**Gallus gallus Polycomb protein EED (EED) [Q5ZKH3]**

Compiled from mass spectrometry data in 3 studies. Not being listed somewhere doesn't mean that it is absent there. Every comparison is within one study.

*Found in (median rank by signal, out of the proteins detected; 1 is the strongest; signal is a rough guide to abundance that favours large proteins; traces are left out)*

- bursa of Fabricius (Gallus gallus with Reticuloendotheliosis virus) — no. 1400 of 5600 (1 study)
- DT40 cells — no. 1400 of 5100 (2 studies, 1300 to 1500)

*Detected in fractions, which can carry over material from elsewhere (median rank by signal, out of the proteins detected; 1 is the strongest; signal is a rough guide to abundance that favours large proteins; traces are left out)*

- DT40 cells, chromatin — no. 810 of 4200 (1 study)